== Glycine max LOC100776258, Protein EXORDIUM-like 2 [I1KR17] ==

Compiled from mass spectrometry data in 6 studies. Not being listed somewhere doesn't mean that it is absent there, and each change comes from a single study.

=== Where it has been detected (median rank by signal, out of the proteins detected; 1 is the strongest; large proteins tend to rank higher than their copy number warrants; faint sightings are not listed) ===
  tofu; #490 of 1300 (1 study)
  alternative protein food; #1100 of 4300 (1 study)
  tempeh (microbial community with Glycine max); #560 of 1100 (1 study)
  seed; #1200 of 3500 (1 study)
  leaf; #2400 of 7200 (1 study)
  radicle; #2100 of 3100 (1 study)
  root; #3400 of 5500 (1 study)

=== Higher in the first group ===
  roots including hypocotyl of 4-day-old soybean seedlings, cultivar Enrei; flooding (2 days) vs non-flooded, in wild type: 2.8-fold (n=3)